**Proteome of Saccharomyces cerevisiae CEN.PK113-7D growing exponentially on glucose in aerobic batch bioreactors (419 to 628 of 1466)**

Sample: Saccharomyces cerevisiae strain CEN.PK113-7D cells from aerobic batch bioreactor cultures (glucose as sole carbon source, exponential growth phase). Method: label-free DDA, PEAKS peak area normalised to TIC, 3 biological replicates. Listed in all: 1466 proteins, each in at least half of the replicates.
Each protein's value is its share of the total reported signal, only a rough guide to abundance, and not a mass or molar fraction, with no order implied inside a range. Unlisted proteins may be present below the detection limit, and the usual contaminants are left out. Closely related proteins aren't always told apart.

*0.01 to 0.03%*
• ADE16 [P54113]
• ALT1 [P52893]
• ARB1 [P40024]
• ARG3 [P05150]
• ARO3 [P14843]
• ATP4 [P05626]
• BBC1 [P47068]
• BCY1 [P07278]
• BDH1 [P39714]
• BFR2 [Q06631]
• BGL2 [P15703]
• BNA1 [P47096]
• CAF20 [P12962]
• CAM1 [P29547]
• CCT3 [P39077]
• CCT8 [P47079]
• CDC33 [P07260]
• COX2 [P00410]
• CUE5 [Q08412]
• DBP3 [P20447]
• DBP5 [P20449]
• DCP2 [P53550]
• DNM1 [P54861]
• DST1 [P07273]
• DUG1 [P43616]
• EIS1 [Q05050]
• ERB1 [Q04660]
• ERG1 [P32476]
• ERG6 [P25087]
• ESF1 [Q06344]
• FAA4 [P47912]
• FKS1 [P38631]
• FPR4 [Q06205]
• FUM1 [P08417]
• FUN12 [P39730]
• GAR1 [P28007]
• GGA2 [P38817]
• GIM5 [Q04493]
• GLR1 [P41921]
• GRX5 [Q02784]
• HHF1 [P02309]
• HIS5 [P07172]
• HMF1 [P40037]
• HPA3 [P39979]
• HSP104 [P31539]
• HTS1 [P07263]
• INH1 [P01097]
• KES1 [P35844]
• KGD1 [P20967]
• LEU4 [P06208]
• LSM5 [P40089]
• LTV1 [P34078]
• MES1 [P00958]
• MET1 [P36150]
• MET13 [P53128]
• MET14 [Q02196]
• MIA40 [P36046]
• MIS1 [P09440]
• MLS1 [P30952]
• MRPL3 [P36516]
• MRT4 [P33201]
• MTD1 [Q02046]
• MTR4 [P47047]
• NAB3 [P38996]
• NCL1 [P38205]
• NDI1 [P32340]
• NIP7 [Q08962]
• NOG1 [Q02892]
• NUP100 [Q02629]
• NUP159 [P40477]
• PAA1 [Q12447]
• PAL1 [Q05518]
• PAR32 [Q12515]
• PBI2 [P0CT04]
• PBP1 [P53297]
• PBP4 [Q07362]
• PDA1 [P16387]
• PDB1 [P32473]
• PDX1 [P16451]
• PDX3 [P38075]
• PRE5 [P40302]
• PRO2 [P54885]
• PRO3 [P32263]
• PRT1 [P06103]
• PUP2 [P32379]
• PUT2 [P07275]
• PWP1 [P21304]
• PYP1 [P53981]
• QCR7 [P00128]
• QCR8 [P08525]
• RLI1 [Q03195]
• RPA34 [P47006]
• RPB4 [P20433]
• RPC53 [P25441]
• RPE1 [P46969]
• RPL15B [P54780]
• RPL16B [P26785]
• RPL17B [P46990]
• RPL8B [P29453]
• RPN8 [Q08723]
• RPS1A [P33442]
• RPS28B [P0C0X0]
• RPT1 [P33299]
• RRP5 [Q05022]
• RRS1 [Q08746]
• RTT102 [P53330]
• SCL1 [P21243]
• SCS2 [P40075]
• SDH1 [Q00711]
• SEC21 [P32074]
• SHM1 [P37292]
• SKP1 [P52286]
• SNU13 [P39990]
• SPN1 [Q06505]
• SRO9 [P25567]
• SRV2 [P17555]
• SSA4 [P22202]
• SUR7 [P54003]
• SYP1 [P25623]
• TCP1 [P12612]
• THO1 [P40040]
• TIF35 [Q04067]
• TIF4631 [P39935]
• TIM10 [P87108]
• TIM23 [P32897]
• TMA7 [Q3E764]
• TOH1 [P46992]
• TOM1 [Q03280]
• TPA1 [P40032]
• TRM112 [P53738]
• TRP2 [P00899]
• TSR1 [Q07381]
• TYS1 [P36421]
• UBC1 [P21734]
• VMA13 [P41807]
• VMA5 [P31412]
• VMA7 [P39111]
• WTM1 [Q12363]
• YAR1 [P46683]
• YAT2 [P40017]
• YCR051W [P25631]
• YIF1 [P53845]
• YKE2 [P52553]
• YME1 [P32795]
• YML079W [Q03629]
• YNL208W [P40159]

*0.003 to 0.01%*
• ADE8 [P04161]
• BNA3 [P47039]
• CCT7 [P42943]
• CIR1 [P42940]
• CIT2 [P08679]
• CNS1 [P33313]
• COP1 [P53622]
• CYB5 [P40312]
• DLD2 [P46681]
• DRE2 [P36152]
• EBP2 [P36049]
• FPR2 [P32472]
• GCV1 [P48015]
• GLC8 [P41818]
• GLO3 [P38682]
• GRX3 [Q03835]
• HCH1 [P53834]
• HEM1 [P09950]
• LSC2 [P53312]
• MAS2 [P11914]
• MDG1 [P53885]
• MIG1 [P27705]
• MRP8 [P35719]
• NOG2 [P53742]
• NOP53 [Q12080]
• NOP58 [Q12499]
• NUP1 [P20676]
• PAM1 [P37304]
• PDS5 [Q04264]
• PMA1 [P05030]
• REI1 [P38344]
• RNA1 [P11745]
• RPA49 [Q01080]
• RPL15A [P05748]
• RPL36B [O14455]
• RPN12 [P32496]
• RPN6 [Q12377]
• RPS25A [Q3E792]
• RSP5 [P39940]
• RVB2 [Q12464]
• SCW4 [P53334]
• SEC16 [P48415]
• SEC53 [P07283]
• SHE3 [P38272]
• SMI1 [P32566]
• SOL3 [P38858]
• SPF1 [P39986]
• SRP1 [Q02821]
• SRP54 [P20424]
• SVL3 [Q03088]
• TIM11 [P81449]
• TRP3 [P00937]
• TRX2 [P22803]
• UTP14 [Q04500]
• UTR2 [P32623]
• VMA10 [P48836]
• YBL028C [P38202]
• YCK1 [P23291]
• YHM2 [Q04013]
• YIL002W-A [Q3E7Z5]
• YLR179C [Q06252]
• YMR074C [Q04773]
• YMR295C [Q03559]
• YTM1 [Q12024]